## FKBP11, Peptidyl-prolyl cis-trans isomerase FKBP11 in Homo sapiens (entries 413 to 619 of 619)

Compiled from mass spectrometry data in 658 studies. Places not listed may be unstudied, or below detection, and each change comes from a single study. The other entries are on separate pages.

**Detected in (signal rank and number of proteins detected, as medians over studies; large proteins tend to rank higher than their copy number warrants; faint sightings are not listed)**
- Ewing sarcoma xenograft tumors (Homo sapiens with Mus musculus): rank 3700 of 5600 (1 study)
- peripheral blood mononuclear cells: rank 3800 of 6100 (4 studies, 2400 to 4300)
- renal proximal tubular epithelial cells (Homo sapiens with BK polyomavirus): rank 4200 of 7500 (1 study)
- cardiac organoids: rank 4000 of 6600 (1 study)
- cervical squamous cell carcinoma cells: rank 3900 of 6300 (1 study)
- PNT1A cells: rank 3700 of 5300 (1 study)
- SK-MEL-2 cells: rank 4100 of 6600 (1 study)
- bronchial epithelial cells (Homo sapiens with Severe acute respiratory syndrome-related coronavirus): rank 3700 of 5400 (1 study)
- peripheral blood leukemia cells: rank 3800 of 5700 (2 studies, 3700 to 3900)
- hESC-derived organoids: rank 4300 of 7200 (1 study)
- enteroids: rank 4300 of 6300 (1 study)
- A549-hACE2 cells (Homo sapiens with Severe acute respiratory syndrome coronavirus 2): rank 4600 of 6700 (1 study)
- prostate cancer organoids: rank 4800 of 7100 (1 study)
- CD34+ hematopoietic stem/progenitor cells: rank 4700 of 7000 (1 study)
- A549-hACE2 cells: rank 4600 of 6700 (1 study)
- kidney tubulointerstitium: rank 4700 of 6800 (1 study)
- LS180 cells: rank 6200 of 11000 (1 study)
- MV4-11 cells: rank 5100 of 7400 (1 study)
- JJN-3 cells: rank 5700 of 8400 (1 study)
- COR-L24 cells: rank 5800 of 8500 (1 study)

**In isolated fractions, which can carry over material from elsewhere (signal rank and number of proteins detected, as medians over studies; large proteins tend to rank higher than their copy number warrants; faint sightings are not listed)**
- P493-6 cells, membranes: rank 81 of 2700 (1 study)
- Caco-2 cells, membranes: rank 170 of 2600 (1 study)
- engineered vascular tissue, soluble extract: rank 490 of 8100 (1 study)
- fibroblasts, mitochondria-enriched membranes: rank 370 of 3100 (1 study)
- pancreatic stellate cells, cell surface: rank 300 of 1800 (1 study)
- A549 cells, early endosomes (Homo sapiens with Influenza A virus): rank 680 of 7400 (1 study)
- myeloma plasma cells, cell surface: rank 390 of 2000 (1 study)
- Huh7 cells, polysomes (Homo sapiens with Poliovirus): rank 280 of 990 (1 study)
- IMR-90 cells, soluble fraction: rank 770 of 7100 (1 study)
- MRC-5 cells, membranes: rank 500 of 2800 (1 study)
- fibroblasts, mitochondria: rank 460 of 2300 (1 study)
- HEK293 cells, mitochondria: rank 690 of 5200 (2 studies, 480 to 900)
- iPSC-derived cardiac fibroblast matrix, decellularized extracellular matrix: rank 740 of 5700 (1 study)
- NGP cells, plasma membrane: rank 780 of 5500 (1 study)
- engineered vascular tissue, ECM-enriched extract (guanidine): rank 930 of 7800 (1 study)
- IMR-90 cells, insoluble fraction: rank 900 of 7300 (1 study)
- MCF7 cells, membrane and organelle fraction: rank 450 of 1800 (1 study)
- A549 cells, late endosomes (Homo sapiens with Influenza A virus): rank 910 of 7200 (1 study)
- virions (Zaire ebolavirus with Homo sapiens): rank 640 of 3300 (1 study)
- HUVEC, extracellular matrix deposit: rank 460 of 1700 (1 study)
- AMO-1 cells, cell surface: rank 690 of 3400 (1 study)
- myoblasts, membranes: rank 710 of 3000 (1 study)
- 16HBE14o- cells, microvesicles: rank 960 of 3800 (1 study)
- neuroblastoma xenograft, plasma membrane: rank 1100 of 4500 (1 study)
- vascular smooth muscle cells, extracellular vesicles: rank 1100 of 3900 (1 study)
- foreskin fibroblasts, cytoplasm: rank 1500 of 5900 (1 study)
- glioblastoma cells, mitochondria-associated membranes: rank 1800 of 7500 (1 study)
- metastatic melanoma tissue, extracellular vesicles: rank 1700 of 6000 (1 study)

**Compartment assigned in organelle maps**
- endoplasmic reticulum: Flp-In 293 cells, MRC-5 cells, HFFF2 cells, fibroblasts, SGBS adipocytes, A549 cells

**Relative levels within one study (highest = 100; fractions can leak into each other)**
- skin cancer cell lines 100, upper aerodigestive tract cancer cell lines 79, autonomic ganglia cancer cell lines 65, kidney cancer cell lines 63, down to endometrium cancer cell lines 9
- hCMEC/D3 cells crude membranes 100, hCMEC/D3 cells plasma membrane 64, HBMEC/ciB cells plasma membrane 4, HBMEC/ciB cells crude membranes 3
- HCC1569 cells 100, HCC1937 cells 92, SK-BR-3 cells 67, MCF7 cells 66, down to HCC1187 cells 33
- CAL-51 cells 100, MCF7 cells 94, HCC38 cells 69, HCC1419 cells 43, down to BT-20 cells 23
- HCC1937 cells 100, HCC2157 cells 45, MDA-MB-453 cells 32, MDA-MB-231 cells 29, down to MDA-MB-468 cells 16
- hepatic stellate cells 100, hepatocytes 32, liver sinusoidal endothelial cells 31, Kupffer cells 10
- SD-1 cells 100, Kasumi-1 cells 83, KG-1a cells 59, KG-1 cells 45, down to UT-7 cells 9
- SK-MEL-3 cells 100, RPMI-7951 cells 25, SH-4 cells 21, G-361 cells 11, down to SK-MEL-1 cells 5
- TANOUE cells 100, NALM-6 cells 70, 697 cells 67, TALL-104 cells 67, down to RPMI-8402 cells 12
- TANOUE cells 100, 697 cells 87, ALL-PO cells 83, NALM-6 cells 76, down to RPMI-8402 cells 6
- KYSE-270 cells 100, SU.86.86 cells 38, TT cells 17, COR-L24 cells 4
- foreskin fibroblasts 100, 2102Ep cells 34
- Caco-2 cells membranes 100
- fractions of trophectoderm stem cells: nanovesicles 100, whole 40
- RPE1 cells 100, U2OS cells 3, HCT116 cells 1, HEK293T cells 1
- Huh7 cells 100, HuH-1 cells 32, SNU-387 cells 30, PLC/PRF/5 cells 22, down to HepG2 cells 12
- NCI-H2030 cells 100, BLM cells 75, Jurkat cells 74, NCI-H1975 cells 72, down to LPS141 cells 25
- SW1990 cells 100, AsPC-1 cells 78, HPAC cells 11, Panc 10.05 cells 6
- astrocytes 100, GIN28 cells 54, GIN31 cells 32
- astrocytes membranes 100, GIN28 cells membranes 67, GIN31 cells membranes 52
- ES-2 cells 100, NIH:OVCAR-3 cells 43, KURAMOCHI cells 20
- BT-549 cells 100, MCF10A cells 3, MDA-MB-231 cells 2
- fractions of MDA-MB-231 cells: large extracellular vesicles 100, motile vesicles 71, blebbisomes 45, small extracellular vesicles 2

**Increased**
- 6 Gy irradiation (48 h) vs untreated, in PBRM1 knockout cells — human 1BR3-hTERT immortalized fibroblasts — 1.3-fold (n=2)
- DZNep vs vehicle, mock-infected — human A549-ACE2 cells — 1.6-fold (n=4)
- DZNep vs vehicle, SARS-CoV-2 infected — human A549-ACE2 cells — 1.6-fold (n=4)
- osteogenic induction for 14 days vs growth medium (day 0), mock control cells — human ASC/TERT1 adipose-derived mesenchymal stem cells carrying an empty vector — 1.8-fold (n=3)
- HIV-1 and SARS-CoV-2 co-infection vs mock — primary human brain astrocytes cultured from healthy cortical tissue — 1.5-fold (n=3)
- EBV infection (2 days) vs uninfected — primary B cells isolated from human peripheral blood and cultured — 2.5-fold (n=3)
- EBV infection (4 days) vs uninfected — primary B cells isolated from human peripheral blood and cultured — 4.2-fold (n=3)
- EBV infection (7 days) vs uninfected — primary B cells isolated from human peripheral blood and cultured — 4.6-fold (n=3)
- EBV infection (14 days) vs uninfected — primary B cells isolated from human peripheral blood and cultured — 5.9-fold (n=3)
- EBV infection (28 days) vs uninfected — primary B cells isolated from human peripheral blood and cultured — 7.2-fold (n=3)
- adipogenic differentiation (14 days) vs undifferentiated — human bone marrow-derived mesenchymal stromal cells expanded in culture — 3.1-fold (n=5)
- triple-negative breast tumor vs matched adjacent non-tumor tissue — surgically resected breast tissue from patients with triple-negative breast cancer — 1.6-fold (n=9)
- BT-549 triple-negative breast cancer cells vs non-tumorigenic MCF-10A cells — human BT-549 breast cancer cells vs human MCF-10A breast epithelial cells — 31-fold (n=9)
- alpha variant SARS-CoV-2 (7 days) vs not infected — human Calu-3 lung adenocarcinoma cells — 1.3-fold (n=3)
- colon tumour vs non-tumour mucosa — extracellular vesicles isolated from the interstitium of human colon tissue — 2.9-fold (n=10)
- inflamed Crohn's disease vs non-IBD control — colon mucosa from surgical resections of humans — 1.9-fold (n=8)
- embryoid body differentiation vs undifferentiated stem cells — embryoid bodies differentiated from human HS980 embryonic stem cells vs human HS980 embryonic stem cells — 2.2-fold (n=3)
- Barrett's esophagus vs normal esophagus — esophageal biopsies from humans — 2.7-fold (n=5)
- HSV-1 infection 72 h vs 0 h — human gingival fibroblasts cultured in vitro — 1.6-fold (n=3)
- E326K GCase overexpression vs empty vector — human Flp-In T-REx HEK293 cells inducibly expressing V5-FLAG-tagged GCase or empty vector — 1.5-fold (n=2)
- ATP5F1B knockout vs wild type — human HEK293 cells — 2.2-fold (n=3)
- hypoxia (1% O2, 1 week) vs normoxia (21% O2) — human HEK293 wild-type cells — 1.7-fold (n=3)
- day 12 of HC3X differentiation vs day 0 undifferentiated — human induced pluripotent stem cells undergoing hepatogenic differentiation — 2.3-fold (n=4)
- JMJD5 knockout vs wild type — human HepG2 cells — 1.8-fold (n=3)
- venetoclax-azacitidine resistant subline vs parental — human HL-60 acute myeloid leukemia cells — quantified only in resistant (n=4)
- ionizing radiation-induced senescence vs proliferating cells — human hTERT RPE-1 retinal pigment epithelial cells — 1.6-fold (n=4)
- MERS-CoV infection (24 h) vs mock — human Huh7 hepatoma cells — 1.6-fold (n=3)
- poliovirus (3 h) vs mock — polysomes isolated from human Huh7 cells — 2.4-fold (n=3)
- poliovirus (4 h) vs mock — polysomes isolated from human Huh7 cells — 2.2-fold (n=3)
- induced hepatocytes vs iPSCs, both control — induced hepatocytes differentiated from human iPSCs in culture vs human induced pluripotent stem cells — 7.3-fold (n=5)
- aneurysm tissue without thrombus vs control aorta — infrarenal abdominal aorta tissue from human adults — 9.5-fold (n=5)
- Crohn's disease vs healthy control — intestinal biopsies (ileum or colon) from newly diagnosed, treatment-naive patients and healthy controls — 2.9-fold (n=67)
- day 4 of differentiation vs day 0 iPSCs — human Ff-I01 iPSCs differentiated into hepatocyte-like cells in 2D culture — 2.3-fold (n=2)
- day 7 of differentiation vs day 0 iPSCs — human Ff-I01 iPSCs differentiated into hepatocyte-like cells in 2D culture — 1.5-fold (n=3)
- day 11 of differentiation vs day 0 iPSCs — human Ff-I01 iPSCs differentiated into hepatocyte-like cells in 2D culture — 3.8-fold (n=3)
- day 13 of differentiation vs day 0 iPSCs — human Ff-I01 iPSCs differentiated into hepatocyte-like cells in 2D culture — 14-fold (n=3); this study has 2 more such comparisons
- hepatocellular carcinoma vs intrahepatic cholangiocarcinoma on normal liver — fresh-frozen tumour tissue from patients with liver or bile duct cancers — 2.6-fold (n=6)
- lymphocyte-rich hepatocellular carcinoma vs adjacent normal tissue — formalin-fixed paraffin-embedded liver tissue from patients with hepatocellular carcinoma — 1.6-fold (n=13)
- hepatocellular carcinoma tumor vs adjacent non-tumorous liver — immune cell-depleted cell pellets (tumor, hepatocyte and stromal cells) from liver tissue of patients with hepatocellular carcinoma — 2.6-fold (n=29)
- LNCaP prostate cancer cells vs benign RWPE-1 cells, both in MEM — human LNCaP prostate cancer cells vs human RWPE-1 benign prostate epithelial cells — 3.8-fold (n=3)
- 10 nM R1881 vs ethanol vehicle — human LNCaP cells grown in charcoal-stripped serum medium — 1.9-fold (n=3)
- compound T (48 h) vs DMSO — human LNCaP cells — 2-fold (n=3)
- lung tumor vs normal tumor-adjacent tissue — lung tissue of non-small cell lung cancer patients — 3.1-fold (n=25)
- TGF-β1 vs untreated — human LX-2 hepatic stellate cell line lysates — 1.8-fold (n=6)
- EZH2 inhibitor vs DMSO — human OCI-Ly18 diffuse large B cell lymphoma cells — 2-fold (n=4)
- DOT1L inhibitor plus EZH2 inhibitor vs DMSO — human OCI-Ly18 diffuse large B cell lymphoma cells — 1.6-fold (n=4)
- radioresistant OE33R vs parental radiosensitive OE33P — human OE33 oesophageal adenocarcinoma cells — 2.1-fold (n=4)
- doxycycline-induced CDS2 knockout vs DMSO vehicle — human OMM2.5 uveal melanoma cells expressing Cas9 with a doxycycline-inducible CDS2 sgRNA — 1.5-fold (n=3)
- 500 nM brequinar (7 days) vs DMSO — human PaTu-8902 pancreatic cancer cells — 1.5-fold (n=3)
- PDIA1 knockdown vs scrambled control — human prostate cancer cells — 2.8-fold (n=5)
- palbociclib 6 days vs 2 days — human RPE1 cells arrested in G1 with palbociclib — 1.4-fold (n=3)
- palbociclib alone (enlarged) vs palbociclib plus Torin1 for 6 days — human RPE1 cells arrested in G1 with palbociclib — 1.4-fold (n=3)
- 10 µM TBBPA vs DMSO (8 days) — in vitro differentiated human SGBS adipocytes — 3.9-fold (n=4)
- 10 µM TCBPA vs DMSO (8 days) — in vitro differentiated human SGBS adipocytes — 1.8-fold (n=4)
- FT671 vs DMSO, undifferentiated — human SH-SY5Y neuroblastoma cells — 2.2-fold (n=3)
- retinoic acid in 10% FBS for 6 days vs undifferentiated — human SH-SY5Y neuroblastoma cells — 3-fold (n=3)
- retinoic acid then retinoic acid plus TPA in 10% FBS for 6 days vs undifferentiated — human SH-SY5Y neuroblastoma cells — 3.2-fold (n=3)
- 2 days after wounding vs 1 day after wounding — full-thickness skin biopsies from leg wounds of healthy older adults — 1.5-fold (n=14)
- 7 days after wounding vs 1 day after wounding — full-thickness skin biopsies from leg wounds of healthy older adults — 1.9-fold (n=14)
- CDS2 knockout vs control sgRNA — human SK-MEL-2 melanoma cells — 2.6-fold (n=4)
- SW620 vs SW480 cells — human SW620 colorectal adenocarcinoma cells vs human SW480 colorectal adenocarcinoma cells — 1.7-fold (n=3)
- chronic vs acute stimulation at day 8 — in vitro stimulated primary human T cells — 2.2-fold (n=3)

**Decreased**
- 22Rv1 prostate cancer cells vs benign RWPE-1 cells, both in MEM — human 22Rv1 prostate cancer cells vs human RWPE-1 benign prostate epithelial cells — quantified only in RWPE-1 MEM (n=3)
- hESC-macrophage engraftment vs no macrophages, day 3 — engineered cardiac microtissues from human embryonic stem cell-derived cardiomyocytes and fibroblasts — 1.9-fold (n=7)
- cortical organoids (IDMA medium) vs undifferentiated iPSCs — 10-week cortical organoids differentiated from human induced pluripotent stem cells vs human induced pluripotent stem cells (UCLiOO017-A-1 line) — quantified only in iPSC (n=3)
- rosiglitazone vs solvent control — adipocytes differentiated in culture from stromal vascular fraction cells of human subcutaneous adipose tissue — 1.8-fold (n=7)
- polychromatophilic stage vs late basophilic stage — FACS-sorted erythroid cells from in vitro differentiation of human CD34+ hematopoietic stem and progenitor cells — 1.6-fold (n=4)
- neoplastic parenchyma vs histologically healthy acinar parenchyma — microdissected parenchymal regions of pancreas from pancreatic ductal adenocarcinoma patients — 6.9-fold (n=9)
- invasive carcinoma vs FOXJ1-negative epithelium — laser-microdissected epithelial cells from human fallopian tube lesions and high-grade serous carcinoma — 2.2-fold (n=6)
- 14 days on 2D polystyrene vs day 0 — CD34-positive hematopoietic stem cells from mobilized peripheral blood of healthy donors, expanded in vitro — 3-fold (n=4)
- 14 days on 3D PDMS scaffolds vs day 0 — CD34-positive hematopoietic stem cells from mobilized peripheral blood of healthy donors, expanded in vitro — 2.8-fold (n=4)
- HNF4A DNA-binding domain deletion vs wild type, at day 9 — hepatic progenitor cells (day 9 of differentiation) derived from human embryonic stem cells — 12-fold (n=4)
- HNF4A SUMO consensus motif mutant (K365R, D367A) vs wild type, at day 9 — hepatic progenitor cells (day 9 of differentiation) derived from human embryonic stem cells — 2-fold (n=4)
- HNF4A DNA-binding domain deletion vs wild type, at day 16 — immature hepatocytes (day 16 of differentiation) derived from human embryonic stem cells — 3.4-fold (n=4)
- dengue virus 2 infection vs mock, in empty-vector control cells — human Huh7.5 hepatoma cells transduced with lentivirus — 1.7-fold (n=5)
- Ngn2-induced neurons (18 days) vs hiPSCs — human hiPSC-derived Ngn2-induced neurons vs human hiPSCs — 3.9-fold (n=2)
- day 1 vs day 0 of neuronal differentiation — H9 human embryonic stem cells differentiating into induced neurons by NGN2 induction — 1.4-fold (n=2)
- day 2 vs day 0 of neuronal differentiation — H9 human embryonic stem cells differentiating into induced neurons by NGN2 induction — 2.1-fold (n=2)
- day 4 vs day 0 of neuronal differentiation — H9 human embryonic stem cells differentiating into induced neurons by NGN2 induction — 3.7-fold (n=2)
- day 6 vs day 0 of neuronal differentiation — H9 human embryonic stem cells differentiating into induced neurons by NGN2 induction — 4.6-fold (n=2); this study has 3 more such comparisons
- day 7 of neuronal induction vs undifferentiated iPSCs — human iPSC-derived cells carrying doxycycline-inducible NGN2, cultured feeder-free — 4.3-fold (n=3)
- day 14 of neuronal induction vs undifferentiated iPSCs — human iPSC-derived cells carrying doxycycline-inducible NGN2, cultured feeder-free — 4.9-fold (n=3)
- iPSC 201B7 vs parental dermal fibroblasts — human induced pluripotent stem cells 201B7 vs human dermal fibroblasts HDF1388 in culture — 3.1-fold (n=3)
- day 60 vs day 5 of maturation, cTnC D65A mutant — human iPSC-derived cardiomyocytes — quantified only in D65A day 5 (n=3)
- day 3 of neuronal differentiation vs undifferentiated iPSCs — human KOLF2.1J iPSCs differentiated into neurons in culture — 3-fold (n=5)
- day 3 vs day 0 of doxycycline-induced NGN3 differentiation — human NGN3-inducible iPSC-derived neurons (NGN3m line) differentiated in culture — quantified only in Day 0 (n=3)
- day 5 vs day 0 of doxycycline-induced NGN3 differentiation — human NGN3-inducible iPSC-derived neurons (NGN3m line) differentiated in culture — quantified only in Day 0 (n=3)
- chronic BRAF-inhibitor resistant vs parental, both DMSO-treated — human K029A melanoma cells — 1.8-fold (n=3)
- doxycycline-induced expanded PABPN1 (Ala16) vs vehicle — cytosolic fraction of human MB135 myoblasts with inducible PABPN1 Ala16 — 2.1-fold (n=3)
- long-term estrogen-deprived (LTED) vs parental, both serum-starved and unstimulated — human MCF7 breast cancer cells — 10-fold (n=3)
- tamoxifen-resistant (TAMR) vs parental, both serum-starved and unstimulated — human MCF7 breast cancer cells — 3-fold (n=3)
- long-term estrogen-deprived (LTED) cells in their own estrogen-free medium vs parental cells in normal medium — human MCF7 breast cancer cells — 9.5-fold (n=3)
- tamoxifen-resistant (TAMR) cells with 4-hydroxytamoxifen vs parental cells in normal medium — human MCF7 breast cancer cells — 3.1-fold (n=3)
- long-term estrogen deprivation vs parental regular medium — human MCF7 breast cancer cells — 8.2-fold (n=3)
- PLXNB2 siRNA knockdown vs control siRNA, both as clusters — human MDA-MB-231 breast cancer cells — 1.6-fold (n=3)
- acinar cell carcinoma vs normal — formalin-fixed paraffin-embedded pancreas tissue from people — 3.2-fold (n=9)
- pancreatoblastoma vs normal — formalin-fixed paraffin-embedded pancreas tissue from people — 6.9-fold (n=9)
- pancreatic ductal adenocarcinoma vs normal — formalin-fixed paraffin-embedded pancreas tissue from people — 47-fold (n=9)
- pancreatoblastoma vs acinar cell carcinoma — formalin-fixed paraffin-embedded pancreas tissue from people — 2.1-fold (n=10)
- day 3 vs day 0 of neuronal induction, 2D culture — human ReNcell neural stem cells differentiated into neurons — 1.6-fold (n=2)
- day 8 vs day 0 of neuronal induction, 2D culture — human ReNcell neural stem cells differentiated into neurons — 2.4-fold (n=2)
- day 18 vs day 0 of neuronal induction, 2D culture — human ReNcell neural stem cells differentiated into neurons — 2-fold (n=2)
- differentiated vs undifferentiated, wild type — human SH-SY5Y neuroblastoma cells — 1.6-fold (n=3)
- VZV infection (30 h) vs uninfected — human SK-N-BE2 neuroblastoma cells — 1.5-fold (n=4)
- 4 days vs 0 min of differentiation — human pluripotent stem cells differentiating into cerebral organoids — 1.3-fold (n=4)
- 8 days vs 0 min of differentiation — human pluripotent stem cells differentiating into cerebral organoids — 2-fold (n=4)
- MZ1-resistant vs parental — human SUM159 breast cancer cells — 5.5-fold (n=4)
- 2% DMSO vs N2B27 medium without DMSO — human naive pluripotent stem cells differentiated in 2D culture toward trophectoderm — 2.3-fold

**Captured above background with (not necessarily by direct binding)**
- HA-SARS-CoV ORF9b pull-down vs control pull-down — anti-HA pull-downs from human A549 cells expressing HA-tagged viral proteins — 4.7-fold (n=4)
- ADAR1 p110 EAA mutant bait vs GFP control bait, no interferon — tagged-bait pull-downs from human Flp-In T-REx 293 cells — quantified only in p110 EAA untreated (n=3)
- ADAR1 p150 EAA mutant bait vs GFP control bait, no interferon — tagged-bait pull-downs from human Flp-In T-REx 293 cells — quantified only in p150 EAA untreated (n=3)
- V5-MOSPD2 pull-down vs untagged control pull-down — anti-V5 nanobody pull-downs from Toxoplasma gondii ME49-infected human foreskin fibroblasts — quantified only in V5-MOSPD2 bait (n=2)
- His-VHHp62 pull-down vs beads without VHHp62 — anti-His magnetic bead pull-downs from lysates of human Huh7 cells — 2.2-fold (n=3)
- mEGFP-SEC22B pull-down vs mEGFP alone pull-down — GFP-Trap pull-downs from lentivirally transduced human HUVECs — 8.2-fold (n=3)

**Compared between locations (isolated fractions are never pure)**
- embryonal carcinoma cells vs foreskin fibroblasts — Homo sapiens — 2.8-fold lower (n=3)
- primary adipocytes vs stromal vascular fraction — Homo sapiens — 2.1-fold lower (n=7)
- blood outgrowth endothelial cells vs umbilical vein endothelial cells, both untreated — Homo sapiens — 2.2-fold higher (n=3)
- immune-enriched vs tumor-enriched cellular neighborhood — archival FFPE triple-negative breast cancer tissue, laser-microdissected cellular neighborhoods — 3.8-fold lower (n=4)
- MAIT cells vs non-MAIT CD3+ T cells — FACS-sorted T cell populations from peripheral blood of healthy adult volunteers — 2.7-fold higher (n=3)
- MAIT cells vs non-MAIT CD8+ T cells — FACS-sorted T cell populations from peripheral blood of healthy adult volunteers — 2.3-fold higher (n=3)
- membrane/organelle fraction vs cytosol, resting cells — Homo sapiens CD4+ T cells — 2.7-fold higher (n=3)
- cultured fibroblasts vs cultured keratinocytes — Homo sapiens — 3.2-fold higher (n=5)
- embryonic stem cells vs foreskin fibroblasts — Homo sapiens — quantified only in Fibroblasts (n=3)
- FOXJ1-positive vs FOXJ1-negative epithelium — laser-microdissected epithelial cells from human fallopian tube lesions and high-grade serous carcinoma — 2.2-fold lower (n=25)
- fibroblasts vs embryonic stem cells — Homo sapiens — 3.5-fold higher (n=3)
- HBMEC/ciB vs hCMEC/D3 plasma membrane — Homo sapiens plasma membrane — 16-fold lower (n=3)
- plasma membrane vs crude membrane in hCMEC/D3 cells — Homo sapiens hCMEC/D3 cells — 1.6-fold lower (n=3)
- HCT116 vs HCT15 cells, both with BSA vehicle — Homo sapiens — quantified only in HCT15 BSA (n=6)
- HLE cells vs PH5CH hepatocytes — Homo sapiens — quantified only in PH5CH (n=3)
- Huh-7 Lunet hepatoma cells vs HEK293 cells — Homo sapiens — quantified only in Huh-7 Lunet (n=4)
- MoVes vs small EVs — extracellular vesicles from human MDA-MB-231 breast cancer cells — 35-fold higher (n=3)
- ductal organoids vs exocrine tissue — Homo sapiens — 3.9-fold lower (n=2)
- islets vs exocrine tissue, non-pregnant — Homo sapiens — 3.9-fold lower (n=6)
- extracellular vesicles vs whole cell lysate — Homo sapiens trophectoderm stem cells — 1.9-fold lower (n=6)